== Arabidopsis thaliana IAN8 Immune-associated nucleotide-binding protein 8 [P54120] ==

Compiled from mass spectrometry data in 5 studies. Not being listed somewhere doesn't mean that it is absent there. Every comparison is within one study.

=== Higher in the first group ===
- ciaf1-1 mutant vs wild type Col-0, in leaves of mature rosette of Arabidopsis thaliana: 2.5× (n=2)
- pNHP1 line vs wild type, in leaves of 28-day-old Arabidopsis thaliana plants: 5× (n=3)
- pNHP2 line vs wild type, in leaves of 28-day-old Arabidopsis thaliana plants: 7.3× (n=3)
- 150 mM NaCl for 2 days vs untreated, in Col-0, in seedlings of Arabidopsis thaliana Col-0: quantified only in Col-0 salt (n=3)
- var1-1 mutant vs wild type, under cold stress at 12 °C, in whole Arabidopsis thaliana plants: quantified only in var1 cold (n=3)
- nitrogen starvation vs control with nitrogen, in atg5 knockout, in Arabidopsis thaliana plants: quantified only in atg5 N starvation (n=4)
- nitrogen starvation vs control with nitrogen, in atg8 nine-gene mutant, in Arabidopsis thaliana plants: quantified only in atg8 N starvation (n=4)